Danio rerio Thioredoxin domain-containing protein 17 (txndc17)

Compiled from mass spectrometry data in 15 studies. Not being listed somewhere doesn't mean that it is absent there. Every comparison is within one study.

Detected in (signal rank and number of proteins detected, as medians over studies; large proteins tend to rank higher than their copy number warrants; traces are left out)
• brain	no. 240 of 800 (1 study)
• PAC2 cells	no. 680 of 6400 (1 study)
• liver	no. 760 of 5200 (1 study)
• telencephalon	no. 350 of 700 (1 study)
• tectum and habenula	no. 360 of 720 (1 study)
• larval trunk	no. 1200 of 5700 (1 study)
• embryo	no. 1000 of 3800 (3 studies, 340 to 3800)
• retina	no. 670 of 1300 (1 study)
• endothelial cells	no. 820 of 2000 (1 study)
• atrium	no. 1500 of 5300 (1 study)
• ventricle	no. 1800 of 5000 (1 study)
• eye	no. 1400 of 2700 (1 study)
• sperm	no. 2000 of 4700 (1 study)
• larva	no. 2400 of 6000 (1 study)

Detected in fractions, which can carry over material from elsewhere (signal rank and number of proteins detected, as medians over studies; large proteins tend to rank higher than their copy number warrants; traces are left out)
• lens, cortex	no. 390 of 1600 (1 study)

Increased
• day 14 (stationary phase) vs day 8 (exponential phase) [zebrafish PAC2 embryonic cell line cultured cells]: 2.1x (n=4)